# Brain amino acids after intravenous lysine alpha-oxidase in Aldh7a1-deficient mice

Lysine alpha-oxidase from the fungus Trichoderma viride oxidatively deaminates L-lysine to a keto acid that cyclizes to piperideine-2-carboxylate. Pipecolic acid can be formed from that product by reduction. The enzyme is being explored as a way to lower lysine in ALDH7A1 deficiency, a lysine catabolic disorder. Female Aldh7a1 knockout mice on a 0.9% lysine diet received a single intravenous dose of the enzyme or PBS, and their brains were analysed 7 hours later.

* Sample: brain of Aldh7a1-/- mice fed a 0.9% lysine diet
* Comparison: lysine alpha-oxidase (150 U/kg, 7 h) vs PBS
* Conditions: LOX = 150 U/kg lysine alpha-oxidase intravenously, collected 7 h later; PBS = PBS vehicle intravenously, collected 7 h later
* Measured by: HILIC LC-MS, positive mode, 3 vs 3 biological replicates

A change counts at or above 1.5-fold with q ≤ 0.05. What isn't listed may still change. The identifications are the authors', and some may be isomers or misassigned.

Of 24 compounds tested, 3 were higher and 4 lower in “LOX” than in “PBS”.

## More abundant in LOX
* Pipecolic acid: 26-fold, 3/3 agree
* Tryptophan: 1.7-fold, 3/3 agree
* Arginine: 1.6-fold, 3/3 agree

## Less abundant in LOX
* 2-Aminoadipic acid: 7.9-fold, 3/3 agree
* Lysine: 4.4-fold, 3/3 agree
* 2-Oxoadipic acid: 2.4-fold, 3/3 agree
* 6-Oxopipecolic acid: 1.8-fold, 3/3 agree

Lysine and the downstream catabolites 2-aminoadipic, 2-oxoadipic and 6-oxopipecolic acid fall in brain, consistent with depletion of circulating lysine also lowering the brain lysine pool. Pipecolic acid rises sharply, consistent with reduction of the cyclized oxidase product.